Aldo-keto reductase family 1 member D1 (AKR1D1), Homo sapiens

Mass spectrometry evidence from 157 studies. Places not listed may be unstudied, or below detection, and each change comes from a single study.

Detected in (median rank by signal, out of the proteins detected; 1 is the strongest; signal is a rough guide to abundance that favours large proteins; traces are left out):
HepaRG cells | no. 17 of 2200 (2 studies, 11 to 23)
NT2-D1 cells | no. 82 of 4800 (1 study)
OE19 cells | no. 79 of 3200 (1 study)
A549-ACE2 cells | no. 200 of 5700 (1 study)
Caki-2 cells | no. 120 of 2100 (2 studies, 85 to 160)
colon goblet cells | no. 270 of 6800 (1 study)
subcutaneous adipose tissue | no. 230 of 3600 (2 studies, 98 to 360)
liver | no. 260 of 4700 (20 studies, middle half 190 to 430)
hepatocyte spheroids | no. 240 of 3200 (3 studies, 130 to 410)
A549 cells (Homo sapiens with Influenza A virus) | no. 310 of 5600 (3 studies, 160 to 440)
hepatocytes | no. 280 of 3500 (7 studies, 100 to 670)
primary hepatocytes | no. 340 of 4900 (3 studies, 66 to 360)
lung airway cells | no. 190 of 1500 (1 study)
alveolar type 2 epithelial cells | no. 270 of 2600 (1 study)
Hs 766T cells | no. 270 of 2400 (2 studies, 200 to 350)
A549 cells (Homo sapiens with Influenza B virus) | no. 460 of 5300 (1 study)
C3A cells | no. 380 of 3400 (1 study)
tear fluid | no. 270 of 1700 (2 studies, 160 to 380)
transplanted colon organoids | no. 510 of 4700 (1 study)
skeletal muscle myotubes | no. 460 of 3600 (1 study)
H1792 cells | no. 420 of 2900 (1 study)
colon organoids | no. 550 of 4800 (2 studies, 460 to 630)
LS174T cells | no. 610 of 6000 (1 study)
bile | no. 380 of 2000 (2 studies, 100 to 660)
H460 cells | no. 490 of 3000 (1 study)
SKOV3-IP1 cells | no. 710 of 6300 (1 study)
HFF-1 cells | no. 740 of 6500 (2 studies, 200 to 1300)
HepAD38 cells | no. 630 of 4400 (1 study)
liver spheroids | no. 660 of 3700 (2 studies, 400 to 920)
nasal secretions | no. 420 of 1400 (1 study)
rectal cancer | no. 810 of 4000 (1 study)
AsPC-1 cells | no. 750 of 3200 (2 studies, 440 to 1100)
upper respiratory tract swabs (Homo sapiens with Severe acute respiratory syndrome coronavirus 2) | no. 460 of 1200 (1 study)
anus | no. 690 of 2600 (1 study)
hepatic progenitor cells | no. 850 of 3400 (1 study)
nasal epithelium ALI culture (Homo sapiens with Severe acute respiratory syndrome coronavirus 2) | no. 980 of 4300 (1 study)
U-87 MG cells | no. 1300 of 7400 (1 study)
nasal epithelium ALI culture | no. 1000 of 4300 (1 study)
visceral adipose tissue | no. 640 of 1600 (1 study)
NCI-H2030 cells | no. 1100 of 5000 (1 study)
testicular peritubular cells | no. 550 of 1200 (1 study)
SUIT-2 cells | no. 840 of 2500 (1 study)
medulloblastoma | no. 1600 of 8200 (1 study)
medulloblastoma tumor | no. 1600 of 8300 (1 study)
A-498 cells | no. 1300 of 5300 (2 studies, 370 to 2300)
HepG2 cells | no. 1400 of 6200 (13 studies, middle half 200 to 2600)
blood | no. 490 of 710 (1 study)
GAMG cells | no. 1600 of 7400 (1 study)
tear fluid and conjunctival cells | no. 630 of 1100 (1 study)
kidney | no. 1100 of 3000 (3 studies, 770 to 1600)
medulla oblongata | no. 1100 of 2900 (1 study)
meninges | no. 1100 of 2800 (2 studies, 670 to 1500)
terminal ileum | no. 810 of 1500 (1 study)
jejunal mucosa | no. 1700 of 6400 (1 study)
SUM159PT cells | no. 1500 of 5400 (2 studies, 1200 to 1900)
urinary bladder | no. 840 of 1600 (1 study)
ovary | no. 1100 of 2300 (1 study)
foreskin fibroblasts | no. 1200 of 3000 (1 study)
intestinal organoid monolayers (Homo sapiens with microbial community) | no. 1800 of 6300 (1 study)
jejunal enterocytes | no. 1800 of 6200 (1 study)
choroid plexus organoids | no. 1900 of 6300 (1 study)
myocardium | no. 1900 of 6000 (1 study)
skull | no. 1500 of 3300 (1 study)
BT-20 cells | no. 1700 of 4000 (1 study)
RPTEC/TERT1 cells | no. 1700 of 4000 (1 study)
CD34+ hematopoietic stem/progenitor cells | no. 2300 of 7000 (1 study)
colorectal tumor | no. 2300 of 7000 (2 studies, 1900 to 2700)
metastatic pancreatic ductal adenocarcinoma tumor | no. 2300 of 7000 (1 study)
cortical organoids | no. 2200 of 6100 (1 study)
skin organoid epidermis | no. 2400 of 7100 (1 study)
Purkinje cells | no. 1700 of 3400 (1 study)
cerebral organoids | no. 2400 of 6800 (2 studies, 1900 to 2900)
white matter | no. 1500 of 2600 (1 study)
U251 cells | no. 1900 of 3600 (1 study)
jejunal enteroids | no. 2600 of 6700 (1 study)
glioblastoma cells | no. 2800 of 7200 (1 study)
liver metastasis | no. 2800 of 7000 (1 study)
adrenal gland | no. 2000 of 3600 (1 study)
HPDE cells | no. 1700 of 2500 (1 study)
HSMM-C3 cells | no. 2400 of 4100 (1 study)
substantia nigra | no. 2800 of 5200 (1 study)
colon mucosa | no. 2200 of 3300 (1 study)
Huh7 cells | no. 2900 of 5600 (4 studies, 560 to 6700)
HCC1937 cells | no. 2500 of 4100 (1 study)
H441 cells | no. 3500 of 7600 (1 study)
peripheral blood mononuclear cells | no. 3300 of 6600 (1 study)
KGN cells | no. 2400 of 3500 (1 study)
A549-hACE2 cells | no. 3500 of 6700 (1 study)
ovarian tumor | no. 3400 of 6400 (1 study)
SK-N-BE(2) cells | no. 3300 of 6000 (1 study)
valve interstitial cells | no. 3800 of 7600 (1 study)
A549-hACE2 cells (Homo sapiens with Severe acute respiratory syndrome coronavirus 2) | no. 3600 of 6700 (1 study)
THP-1 macrophages | no. 3300 of 5500 (1 study)
left atrium | no. 3300 of 5300 (1 study)
HT-1080 cells | no. 3200 of 5000 (1 study)
left ventricle | no. 3300 of 5000 (1 study)
brain | no. 3400 of 5100 (3 studies, 2500 to 4000)
melanoma | no. 4000 of 7300 (1 study)
PC-3 cells | no. 4200 of 7500 (2 studies, 3900 to 4500)
enteroids | no. 4100 of 6300 (1 study)
Ewing sarcoma cells | no. 4600 of 7300 (1 study)
endothelial colony forming cells | no. 5300 of 8300 (1 study)

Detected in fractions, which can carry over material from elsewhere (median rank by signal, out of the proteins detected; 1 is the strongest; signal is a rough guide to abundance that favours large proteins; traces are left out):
MHCC97L cells, extracellular vesicles | no. 130 of 1500 (1 study)
breast adipose tissue, extracellular vesicles | no. 220 of 2300 (1 study)
HepaRG cells, culture medium | no. 74 of 260 (1 study)
primary hepatocytes, culture medium | no. 150 of 870 (1 study)
MHCCLM3 cells, extracellular vesicles | no. 230 of 1500 (1 study)
MIHA cells, extracellular vesicles | no. 260 of 1800 (1 study)
HepG2 cells, culture medium | no. 240 of 1100 (1 study)
liver, S9 fraction | no. 220 of 850 (1 study)
keratinocytes, culture medium | no. 280 of 1200 (1 study)
liver, RIPA-soluble fraction | no. 400 of 2200 (1 study)
liver, low-speed pellet | no. 650 of 3600 (1 study)
liver, microsomes | no. 720 of 3800 (1 study)
Caco-2 cells, culture medium | no. 640 of 2200 (1 study)

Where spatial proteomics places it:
nucleus (UniProt gives cytoplasm) | NCI-H1568 cells, NCI-H1975 cells, NCI-H727 cells

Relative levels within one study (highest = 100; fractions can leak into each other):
biliary tract cancer cell lines 100, liver cancer cell lines 46, kidney cancer cell lines 42, esophagus cancer cell lines 31, down to skin cancer cell lines 11
hepatocytes 100, Kupffer cells 4
COG-LL-319h cells 100, MN-60 cells 99, COG-LL-355h cells 95, COG-LL-394h cells 93, down to MOLT-17 cells 26
foreskin fibroblasts 100
K562 cells 100, MCF7 cells 24

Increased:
human A549 cells | PR8 wild-type influenza A virus infection vs mock | 1.8-fold (n=6)
human A549 cells | PR8 virus with NS1 F103/M106 infection vs mock | 2-fold (n=6)
human A549 cells | influenza A virus infection (18 h) vs mock | 2-fold (n=3)
human bone marrow-derived mesenchymal stromal cells expanded in culture | adipogenic differentiation (14 days) vs undifferentiated | 4.8-fold (n=5)
differentiated epithelial cells of human colon organoids grown in vitro vs stem cells of human colon organoids grown in vitro | differentiated cells vs stem cells | 2.5-fold (n=3)
immature hepatocytes (day 16 of differentiation) derived from human embryonic stem cells | HNF4A DNA-binding domain deletion vs wild type, at day 16 | 2.3-fold (n=4)
human HepG2 cells | JMJD5 knockout vs wild type | 1.6-fold (n=3)
induced hepatocytes differentiated from human iPSCs in culture vs human induced pluripotent stem cells | induced hepatocytes vs iPSCs, both control | quantified only in iHep control (n=5)
human Ff-I01 iPSCs differentiated into hepatocyte-like cells in 2D culture | day 11 of differentiation vs day 0 iPSCs | 2.1-fold (n=3)
human Ff-I01 iPSCs differentiated into hepatocyte-like cells in 2D culture | day 13 of differentiation vs day 0 iPSCs | 6.6-fold (n=3)
human Ff-I01 iPSCs differentiated into hepatocyte-like cells in 2D culture | day 17 of differentiation vs day 0 iPSCs | 8.2-fold (n=2)
human Ff-I01 iPSCs differentiated into hepatocyte-like cells in 2D culture | day 21 of differentiation vs day 0 iPSCs | 24-fold (n=3)
human jejunal enteroids derived from adult stem cells | basal-out suspension culture vs Matrigel culture, both in differentiation medium for 6 days | 5.2-fold (n=4)
human jejunal enteroids derived from adult stem cells | apical-out suspension culture vs Matrigel culture, both in differentiation medium for 6 days | 5.4-fold (n=4)
fresh-frozen tumour tissue from patients with liver or bile duct cancers | hepatocellular carcinoma vs intrahepatic cholangiocarcinoma on normal liver | 23-fold (n=6)
human LM3 hepatocellular carcinoma cells | MALAT1 knockdown vs negative control | quantified only in MALAT1 knockdown (n=3)
human MCF7 breast cancer cells | tamoxifen-resistant (TAMR) vs parental, both serum-starved and unstimulated | quantified only in TAMR 0 min (n=3)
human MCF7 breast cancer cells | tamoxifen-resistant (TAMR) cells with 4-hydroxytamoxifen vs parental cells in normal medium | quantified only in TAMR (n=3)
human ReNcell neural stem cells differentiated into neurons | day 3 vs day 0 of neuronal induction, 2D culture | 3.7-fold (n=2)
human ReNcell neural stem cells differentiated into neurons | day 8 vs day 0 of neuronal induction, 2D culture | 12-fold (n=2)
human ReNcell neural stem cells differentiated into neurons | day 18 vs day 0 of neuronal induction, 2D culture | 16-fold (n=2)
human ReNcell neural stem cells differentiated into neurons | day 8 vs day 0 of neuronal induction, 3D culture | 4.6-fold (n=2)
human ReNcell neural stem cells differentiated into neurons | day 18 vs day 0 of neuronal induction, 3D culture | 6.8-fold (n=2)
laser-microdissected formalin-fixed post-mortem human brain tissue | MS chronic inactive lesion vs control white matter | 4.9-fold (n=3)

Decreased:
human Calu-3 lung adenocarcinoma cells | ancestral SARS-CoV-2 (7 days) vs UV-inactivated ancestral virus | 1.5-fold (n=3)
human Calu-3 lung adenocarcinoma cells | ancestral SARS-CoV-2 (7 days) vs not infected | 1.4-fold (n=3)
human Calu-3 lung adenocarcinoma cells | alpha variant SARS-CoV-2 (7 days) vs not infected | 1.5-fold (n=3)
laser-microdissected epithelial cells from human fallopian tube lesions and high-grade serous carcinoma | STIL vs FOXJ1-negative epithelium | 1.8-fold (n=8)
laser-microdissected epithelial cells from human fallopian tube lesions and high-grade serous carcinoma | invasive carcinoma vs FOXJ1-negative epithelium | 4-fold (n=6)
human HCCLM3 hepatocellular carcinoma cells | TGFB1 (10 ng/mL, 48 h) vs untreated | 2.2-fold (n=3)
hepatic progenitor cells (day 9 of differentiation) derived from human embryonic stem cells | HNF4A DNA-binding domain deletion vs wild type, at day 9 | 55-fold (n=4)
3D spheroids of primary human hepatocytes | serum-free substitute vs fetal bovine serum at seeding, 1 week culture | 1.7-fold (n=4)
human HepG2 cells | PRMT6 knockout vs none, both in JMJD5 knockout cells | 1.6-fold (n=3)
liver tissue from patients with hepatocellular carcinoma | hepatocellular carcinoma tumor vs adjacent non-tumor tissue | 4.1-fold (n=124)
liver tissue of hepatocellular carcinoma patients | hepatocellular carcinoma tumor vs matched adjacent non-tumor tissue | 5.5-fold (n=8)
formalin-fixed paraffin-embedded liver tissue from patients with hepatocellular carcinoma | lymphocyte-rich hepatocellular carcinoma vs adjacent normal tissue | 3.6-fold (n=13)
RIPA-soluble protein fraction of human liver tissue | severe alcohol-related hepatitis vs healthy liver | 21-fold (n=11)
RIPA-soluble protein fraction of human liver tissue | alcohol-related cirrhosis vs healthy liver | 3.4-fold (n=11)
RIPA-soluble protein fraction of human liver tissue | severe alcohol-related hepatitis vs alcohol-related cirrhosis | 4.8-fold (n=12)
RIPA-insoluble protein fraction of human liver tissue | severe alcohol-related hepatitis vs healthy liver | 13-fold (n=11)
liver biopsies from adults | hepatocellular carcinoma vs healthy liver | 10-fold (n=3)
liver tissue of adults | autoimmune hepatitis vs metabolic dysfunction-associated steatotic liver disease | 1.7-fold (n=15)
human SKOV3-IP1 ovarian cancer cells | 500 nM decitabine vs untreated | 4.5-fold (n=3)

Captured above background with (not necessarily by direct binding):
anti-HA pull-downs from human A549 cells expressing HA-tagged viral proteins | HA-SARS-CoV-2 ORF3 pull-down vs control pull-down | 3.5-fold (n=4)

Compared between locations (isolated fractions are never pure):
Homo sapiens | embryonal carcinoma cells vs foreskin fibroblasts | quantified only in Fibroblasts (n=3)
Homo sapiens | embryonic stem cells vs foreskin fibroblasts | quantified only in Fibroblasts (n=3)
laser-microdissected epithelial cells from human fallopian tube lesions and high-grade serous carcinoma | FOXJ1-positive vs FOXJ1-negative epithelium | 1.5-fold higher (n=25)
Homo sapiens | hepatic stellate cells vs hepatocytes | quantified only in Hepatocytes (n=3)
Homo sapiens | liver sinusoidal endothelial cells vs hepatocytes | quantified only in Hepatocytes (n=3)
Homo sapiens | ductal organoids vs exocrine tissue | quantified only in Ductal organoids (n=2)
laser-microdissected formalin-fixed post-mortem human brain tissue | white matter vs cortex in control brain | 3.5-fold higher (n=3)